# Proteins in the 35–45% sucrose fraction of Plasmodium falciparum gametocyte lysate (rows 1–212 of 1701)

Mature Plasmodium falciparum gametocytes, the parasite stage that infects mosquitoes, were released from their host red cells with saponin and disrupted by nitrogen cavitation. The lysate was split on a discontinuous sucrose gradient, and this page covers the band at the 35–45% interface. Proteins were solubilized with digitonin and resolved as native complexes on a gel, and amounts were summed across all gel slices.

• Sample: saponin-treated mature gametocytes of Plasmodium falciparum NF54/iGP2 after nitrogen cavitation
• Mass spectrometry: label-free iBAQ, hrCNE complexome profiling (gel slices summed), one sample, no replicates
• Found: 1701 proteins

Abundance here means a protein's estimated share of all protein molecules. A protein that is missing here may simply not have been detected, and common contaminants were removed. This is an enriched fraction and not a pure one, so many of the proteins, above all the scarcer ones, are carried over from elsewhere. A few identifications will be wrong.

| rank | gene | protein | amount (%) |
| --- | --- | --- | --- |
| 1 | Pfs16 | Parasitophorous vacuole membrane protein S16 | 9 |
| 2 | PF3D7_0917900 | Heat shock protein 70 | 4.9 |
| 3 | PF3D7_0827900 | Protein disulfide-isomerase | 3.3 |
| 4 | PF3D7_1222300 | Endoplasmin, putative | 3.3 |
| 5 | PF3D7_1324900 | L-lactate dehydrogenase | 2.2 |
| 6 | PF45/48 | Gametocyte surface protein P45/48 | 1.9 |
| 7 | PF3D7_1037300 | ADP/ATP translocase | 1.8 |
| 8 | AQP | Aquaglyceroporin | 1.7 |
| 9 | PF3D7_1237700 | DUF4149 domain-containing protein | 1.5 |
| 10 | PF3D7_1462800 | Glyceraldehyde-3-phosphate dehydrogenase | 1.3 |
| 11 | PFS230 | Gametocyte surface protein P230 | 1.2 |
| 12 | PF3D7_0306400 | Glycerol-3-phosphate dehydrogenase | 1.2 |
| 13 | PF3D7_1352500 | Thioredoxin-related protein, putative | 1.1 |
| 14 | PF3D7_0109100 | LCCL domain-containing protein | 0.99 |
| 15 | PF3D7_1475500 | LCCL domain-containing protein | 0.94 |
| 16 | PF3D7_1302100 | Gamete antigen 27/25 | 0.91 |
| 17 | PF3D7_0903700 | Tubulin alpha chain | 0.89 |
| 18 | PF3D7_0519200 | V-type proton ATPase proteolipid subunit | 0.87 |
| 19 | PF3D7_1012300 | Cytochrome b-c1 complex subunit 7, putative | 0.86 |
| 20 | PF3D7_1129000 | Spermidine synthase | 0.85 |
| 21 | PF3D7_1038000.1 | Antigen UB05 | 0.85 |
| 22 | PF3D7_1432100 | Voltage-dependent anion-selective channel protein, putative | 0.84 |
| 23 | PF3D7_0933600 | Mitochondrial-processing peptidase subunit beta, putative | 0.84 |
| 24 | PF3D7_1407000 | LCCL/lectin adhesive-like protein 1 | 0.83 |
| 25 | PF3D7_1439400 | Cytochrome b-c1 complex subunit Rieske, putative | 0.81 |
| 26 | PF3D7_0523100 | Mitochondrial-processing peptidase subunit alpha, putative | 0.81 |
| 27 | PF3D7_1357000 | Elongation factor 1-alpha | 0.78 |
| 28 | PF3D7_1011000 | Inner membrane complex sub-compartment protein 1 | 0.78 |
| 29 | PF10_0084 | Tubulin beta chain | 0.76 |
| 30 | PF14_0257 | Acidic leucine-rich nuclear phosphoprotein 32-related protein | 0.69 |
| 31 | PF3D7_1451600 | LCCL domain-containing protein | 0.67 |
| 32 | PF3D7_1115600 | Peptidyl-prolyl cis-trans isomerase | 0.66 |
| 33 | PF3D7_1203700 | Nucleosome assembly protein | 0.66 |
| 34 | PF3D7_1015600 | Heat shock protein 60 | 0.65 |
| 35 | PF3D7_1455800 | LCCL domain-containing protein | 0.63 |
| 36 | PF3D7_0721700 | Secreted ookinete protein, putative | 0.58 |
| 37 | PF3D7_1031000 | Ookinete surface protein P25 | 0.56 |
| 38 | PF3D7_1457000 | Signal peptide peptidase | 0.54 |
| 39 | PF3D7_1449000 | Gamete egress and sporozoite traversal protein, putative | 0.52 |
| 40 | PF3D7_1358700 | YOP1-like protein, putative | 0.48 |
| 41 | PF3D7_1426500 | ABC transporter G family member 2 | 0.48 |
| 42 | PF3D7_0722700 | Uncharacterized protein | 0.48 |
| 43 | HT1 | Hexose transporter 1 | 0.47 |
| 44 | PF3D7_0903200 | Ras-related protein RAB7 | 0.46 |
| 45 | PF3D7_1326000 | Uncharacterized protein | 0.43 |
| 46 | PF3D7_0818900 | Heat shock protein 70 | 0.42 |
| 47 | PF3D7_1453700 | HSP90 co-chaperone p23 | 0.4 |
| 48 | PF3D7_1129900 | Major facilitator superfamily-related transporter, putative | 0.39 |
| 49 | coxI | Cytochrome b | 0.37 |
| 50 | AK1 | Adenylate kinase 1 | 0.36 |
| 51 | PF3D7_0622600 | Cytochrome b-c1 complex subunit 9, putative | 0.36 |
| 52 | ERC | Endoplasmic reticulum-resident calcium binding protein | 0.35 |
| 53 | PF3D7_0512600 | Ras-related protein Rab-1B | 0.34 |
| 54 | PF3D7_1105800 | Uncharacterized protein | 0.33 |
| 55 | PF3D7_1312600 | 2-oxoisovalerate dehydrogenase subunit alpha | 0.33 |
| 56 | PF3D7_0713700 | Transmembrane protein | 0.33 |
| 57 | PF3D7_1320600 | Ras-related protein Rab-11A | 0.32 |
| 58 | PF3D7_1202200 | Mitochondrial phosphate carrier protein | 0.32 |
| 59 | PF3D7_1144900 | Ras-related protein Rab-6 | 0.32 |
| 60 | PFS47 | Female gametocyte surface protein P47 | 0.32 |
| 61 | ALBA1 | DNA/RNA-binding protein ALBA1 | 0.31 |
| 62 | MSP1 | Merozoite surface protein 1 | 0.3 |
| 63 | PF3D7_1016900 | Early transcribed membrane protein 10.3 | 0.3 |
| 64 | 14-3-3I | 14-3-3 protein I | 0.3 |
| 65 | GAP45 | Glideosome-associated protein 45 | 0.29 |
| 66 | PF3D7_1346100 | Protein transport protein SEC61 subunit alpha | 0.29 |
| 67 | PF3D7_0106300 | Calcium-transporting ATPase | 0.29 |
| 68 | PF3D7_1002900 | Uncharacterized protein | 0.29 |
| 69 | PF3D7_1344200 | Endoplasmic reticulum chaperone GRP170 | 0.29 |
| 70 | PF3D7_1330400.1 | ER lumen protein retaining receptor 1, putative | 0.28 |
| 71 | PF3D7_1216500 | Male development gene 1 | 0.28 |
| 72 | PF3D7_1235700 | ATP synthase subunit beta | 0.27 |
| 73 | VIT | Vacuolar iron transporter | 0.27 |
| 74 | PF3D7_1439800 | Vesicle-associated membrane protein, putative | 0.27 |
| 75 | PF3D7_0919000 | Nucleosome assembly protein | 0.27 |
| 76 | PF3D7_1215000 | Thioredoxin peroxidase 2 | 0.26 |
| 77 | PMIV | Plasmepsin IV | 0.26 |
| 78 | PF3D7_1250100 | Osmiophilic body protein G377 | 0.26 |
| 79 | PF3D7_1416500 | Glutamate dehydrogenase | 0.25 |
| 80 | PF3D7_1439600 | Cytochrome c oxidase subunit ApiCOX26, putative | 0.25 |
| 81 | PF3D7_1117300 | Uncharacterized protein | 0.24 |
| 82 | PF3D7_0532100 | Early transcribed membrane protein 5 | 0.24 |
| 83 | SPC25 | Signal peptidase complex subunit 2 | 0.24 |
| 84 | PF3D7_1462700 | Cytochrome c1, putative | 0.24 |
| 85 | PF3D7_1365900 | Ubiquitin-60S ribosomal protein L40 | 0.23 |
| 86 | PF3D7_1464700 | V-type proton ATPase subunit | 0.23 |
| 87 | PF3D7_0919100 | DnaJ protein, putative | 0.23 |
| 88 | PF3D7_0912400 | Alkaline phosphatase, putative | 0.23 |
| 89 | PF3D7_1303200.1 | SNARE protein, putative | 0.23 |
| 90 | PF3D7_0316700 | Protein YOP1, putative | 0.22 |
| 91 | PF3D7_1354400 | V-type proton ATPase 21 kDa proteolipid subunit, putative | 0.22 |
| 92 | PF3D7_0806800 | V-type proton ATPase subunit a, putative | 0.21 |
| 93 | PF3D7_0513700 | Secreted ookinete protein, putative | 0.21 |
| 94 | PF3D7_0513000 | Uncharacterized protein | 0.21 |
| 95 | PF3D7_0504600 | 2-oxoisovalerate dehydrogenase subunit beta, mitochondrial, putative | 0.2 |
| 96 | NT1 | Nucleoside transporter 1 | 0.2 |
| 97 | GAP50 | Glideosome-associated protein 50 | 0.2 |
| 98 | PF3D7_1231100 | Ras-related protein Rab-2 | 0.2 |
| 99 | ALBA4 | DNA/RNA-binding protein ALBA4 | 0.2 |
| 100 | PF3D7_0813300 | NPL domain-containing protein | 0.2 |
| 101 | PF3D7_0817800 | Uncharacterized protein | 0.19 |
| 102 | PF3D7_0306000 | Uncharacterized protein | 0.19 |
| 103 | PF3D7_1345300 | Uncharacterized protein | 0.18 |
| 104 | PF3D7_1474600 | Vacuole membrane protein 1, putative | 0.18 |
| 105 | PF3D7_0730900 | EMP1-trafficking protein | 0.18 |
| 106 | PF3D7_1134000 | Heat shock protein 70 | 0.18 |
| 107 | PF3D7_1429600 | Endoplasmic reticulum transmembrane protein | 0.17 |
| 108 | PF3D7_1038900 | Esterase, putative | 0.17 |
| 109 | PF3D7_0523000 | Multidrug resistance protein 1 | 0.17 |
| 110 | PF3D7_0423500 | Glideosome associated protein with multiple membrane spans 2 | 0.17 |
| 111 | PF3D7_1218800 | Secreted ookinete protein, putative | 0.17 |
| 112 | PF3D7_0809250 | Uncharacterized protein | 0.16 |
| 113 | M1AAP | Aminopeptidase N | 0.16 |
| 114 | PF3D7_1410700 | Uncharacterized protein | 0.16 |
| 115 | PF3D7_0303700 | Dihydrolipoamide acetyltransferase component of pyruvate dehydrogenase complex | 0.16 |
| 116 | PF3D7_0309100 | Uncharacterized protein | 0.16 |
| 117 | PF3D7_1438900 | Thioredoxin peroxidase 1 | 0.15 |
| 118 | PF3D7_1456800 | H(+)-exporting diphosphatase | 0.15 |
| 119 | FBPA | Fructose-bisphosphate aldolase | 0.15 |
| 120 | PF3D7_0915700 | Cytochrome c oxidase subunit ApiCOX30, putative | 0.15 |
| 121 | PF3D7_1104400 | Thioredoxin-like mero protein | 0.15 |
| 122 | PF3D7_1126200 | 40S ribosomal protein S18, putative | 0.15 |
| 123 | OAT | Ornithine aminotransferase | 0.15 |
| 124 | FLN | Falcilysin | 0.14 |
| 125 | ATP4 | P-type sodium-transporting ATPase4 | 0.14 |
| 126 | PF3D7_1318800 | Translocation protein SEC63, putative | 0.14 |
| 127 | PF3D7_1451100 | Elongation factor 2 | 0.14 |
| 128 | ACT1 | Actin-1 | 0.13 |
| 129 | PF3D7_1232100 | 60 kDa chaperonin | 0.13 |
| 130 | PF3D7_0306500 | Cytochrome c oxidase subunit ApiCOX35, putative | 0.13 |
| 131 | PF3D7_1410400 | Rhoptry-associated protein 1 | 0.13 |
| 132 | PF3D7_0823900 | Dicarboxylate/tricarboxylate carrier | 0.13 |
| 133 | PF3D7_1011500 | Uncharacterized protein | 0.13 |
| 134 | PF3D7_1335100 | Merozoite surface protein 7 | 0.13 |
| 135 | PF3D7_1320800 | Dihydrolipoyllysine-residue succinyltransferase | 0.13 |
| 136 | PF3D7_1333000 | 20 kDa chaperonin | 0.13 |
| 137 | PF3D7_1125500 | Small nuclear ribonucleoprotein Sm D1 | 0.12 |
| 138 | SEC11 | Signal peptidase complex catalytic subunit SEC11 | 0.12 |
| 139 | ERD2 | ER lumen protein-retaining receptor | 0.12 |
| 140 | PF3D7_1339400 | Cytochrome c oxidase subunit ApiCOX14, putative | 0.12 |
| 141 | PF3D7_0927800 | Cytochrome c oxidase subunit 5B, putative | 0.12 |
| 142 | PF3D7_0316600 | Formate-nitrite transporter | 0.12 |
| 143 | PF3D7_0708400 | Heat shock protein 90 | 0.12 |
| 144 | PF3D7_0821800 | Protein transport protein Sec61 subunit beta | 0.12 |
| 145 | PF3D7_1406800 | Glideosome associated protein with multiple membrane spans 3 | 0.12 |
| 146 | PF3D7_0508200 | Longevity-assurance (LAG1) protein, putative | 0.12 |
| 147 | PF3D7_0501600 | Rhoptry-associated protein 2 | 0.12 |
| 148 | PF3D7_0527500 | Hsc70-interacting protein | 0.12 |
| 149 | PF3D7_0904400 | Signal peptidase complex subunit 3, putative | 0.11 |
| 150 | PF3D7_1125600 | Uncharacterized protein | 0.11 |
| 151 | PF3D7_1232300 | Cytochrome b5, putative | 0.11 |
| 152 | PF3D7_1430900 | Cytochrome c oxidase subunit 2, putative | 0.11 |
| 153 | PF3D7_1434800 | Mitochondrial acidic protein MAM33, putative | 0.11 |
| 154 | PF3D7_0215000 | Acyl-CoA synthetase | 0.11 |
| 155 | PF3D7_0217100 | ATP synthase subunit alpha | 0.11 |
| 156 | PF3D7_1438100 | Translocation protein SEC62 | 0.11 |
| 157 | M18AAP | Aspartyl aminopeptidase | 0.11 |
| 158 | PF3D7_0204900 | 2-methoxy-6-polyprenyl-1,4-benzoquinol methylase, mitochondrial | 0.11 |
| 159 | PF3D7_0616800 | Malate:quinone oxidoreductase | 0.11 |
| 160 | PF3D7_1105100 | Histone H2B | 0.11 |
| 161 | PF3D7_0626800 | Pyruvate kinase | 0.1 |
| 162 | PF3D7_1465000 | Cytochrome c oxidase subunit ApiCOX25, putative | 0.1 |
| 163 | ARF1 | ADP-ribosylation factor 1 | 0.1 |
| 164 | PF3D7_1140400 | Uncharacterized protein | 0.1 |
| 165 | PF3D7_0106800 | Ras-related protein Rab-5C | 0.1 |
| 166 | PF3D7_0819600 | Ubiquitin-like domain-containing protein | 0.099 |
| 167 | PF3D7_1358400 | Uncharacterized protein | 0.099 |
| 168 | PF3D7_1232200 | Dihydrolipoyl dehydrogenase | 0.098 |
| 169 | PF3D7_0416800 | Small GTP-binding protein sar1 | 0.098 |
| 170 | PF3D7_0714000 | Histone H2B | 0.097 |
| 171 | PF3D7_1409400 | COPI associated protein | 0.097 |
| 172 | PMIII | Plasmepsin III | 0.096 |
| 173 | PF3D7_1340800 | Mitochondrial pyruvate carrier | 0.096 |
| 174 | PF3D7_0406100 | Vacuolar proton pump subunit B | 0.094 |
| 175 | PF3D7_0708700 | Cg8 protein | 0.094 |
| 176 | ALBA3 | Endonuclease ALBA3 | 0.093 |
| 177 | PF3D7_0914700 | Major facilitator superfamily-related transporter, putative | 0.09 |
| 178 | PF3D7_1003100 | Uncharacterized protein | 0.089 |
| 179 | PF3D7_1471100 | Exported protein 2 | 0.089 |
| 180 | PF3D7_0919400 | Protein disulfide isomerase | 0.089 |
| 181 | PF3D7_1350100 | Lysine--tRNA ligase | 0.088 |
| 182 | PF3D7_1471200 | Inorganic anion exchanger, inorganic anion antiporter | 0.087 |
| 183 | vapA | V-type proton ATPase catalytic subunit A | 0.086 |
| 184 | PF3D7_0532400 | Lysine-rich membrane-associated PHISTb protein | 0.086 |
| 185 | PF3D7_0105200 | Heptatricopeptide repeat and RAP domain-containing protein, putative | 0.085 |
| 186 | ENO | Enolase | 0.085 |
| 187 | PF3D7_0422300 | Tubulin alpha chain | 0.083 |
| 188 | PF3D7_0820700 | Oxoglutarate dehydrogenase (succinyl-transferring) | 0.083 |
| 189 | PF3D7_1137300 | CLPTM1 domain-containing protein, putative | 0.082 |
| 190 | PF3D7_0523300 | Cytochrome c oxidase subunit ApiCOX18, putative | 0.082 |
| 191 | PF3D7_1022900 | CDGSH iron-sulfur domain-containing protein, putative | 0.081 |
| 192 | PF3D7_0508300 | Triose phosphate transporter | 0.081 |
| 193 | PMI | Plasmepsin I | 0.08 |
| 194 | PF3D7_0320900 | Histone H2A | 0.079 |
| 195 | PF3D7_1028700 | Merozoite TRAP-like protein | 0.079 |
| 196 | SODB | Superoxide dismutase [Fe] | 0.079 |
| 197 | PF3D7_1140200 | Histone chaperone domain-containing protein | 0.077 |
| 198 | MAL3P3.19 | Large ribosomal subunit protein P2 | 0.076 |
| 199 | PF3D7_0306300 | Glutaredoxin | 0.075 |
| 200 | PF3D7_1424100 | 60S ribosomal protein L5, putative | 0.075 |
| 201 | PF3D7_1130200 | 60S acidic ribosomal protein P0 | 0.074 |
| 202 | PF3D7_1323200 | V-type proton ATPase subunit G, putative | 0.074 |
| 203 | PF3D7_1032500 | Derlin | 0.074 |
| 204 | PF3D7_1108400 | Casein kinase 2, alpha subunit | 0.074 |
| 205 | PF3D7_1304500 | Small heat shock protein, putative | 0.073 |
| 206 | PF3D7_0613100 | Dolichol phosphate-mannose biosynthesis regulatory protein | 0.073 |
| 207 | PF3D7_1365700 | SNARE associated Golgi protein, putative | 0.073 |
| 208 | PF3D7_0807300 | Ras-related protein Rab-18 | 0.072 |
| 209 | PF3D7_1215300 | 10 kDa chaperonin | 0.071 |
| 210 | PF3D7_0417000 | Uncharacterized protein | 0.071 |
| 211 | PF3D7_1118900 | Uncharacterized protein | 0.07 |
| 212 | PF3D7_0513800 | Ras-related protein Rab-1A | 0.069 |

Besides the abundant gametocyte proteins Pfs16 and P45/48, this band is rich in mitochondrial components: cytochrome bc1 subunits, both subunits of the mitochondrial processing peptidase, the ADP/ATP translocase, the voltage-dependent anion channel and HSP60. ER chaperones (endoplasmin, protein disulfide-isomerase) and several LCCL-domain proteins, a family expressed in gametocytes, also rank high. The fraction is crude and holds membranes from several organelles.